**LD21662p (anon-WO0172774.118) in Drosophila melanogaster**

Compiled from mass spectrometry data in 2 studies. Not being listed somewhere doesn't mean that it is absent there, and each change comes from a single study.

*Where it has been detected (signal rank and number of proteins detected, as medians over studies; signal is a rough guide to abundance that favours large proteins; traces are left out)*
* prepupa: rank 2300 of 6900 (1 study)
* larva: rank 2800 of 5000 (1 study)

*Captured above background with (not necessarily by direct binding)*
* hangover-GFP anti-GFP IP vs untagged control anti-GFP IP, in nuclear extracts of Drosophila S2 cells: 12x (n=3)